## Oryza sativa Os07g0523300 Os07g0523300 protein

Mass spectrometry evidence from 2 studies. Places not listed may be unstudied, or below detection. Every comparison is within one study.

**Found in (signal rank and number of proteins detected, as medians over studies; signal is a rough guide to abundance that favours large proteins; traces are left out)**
seed [#1100 of 6000 (1 study)]
leaf [#3200 of 7000 (2 studies, 2900 to 3600)]

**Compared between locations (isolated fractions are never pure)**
seed vs leaf — Oryza sativa — 5.3× higher (n=3)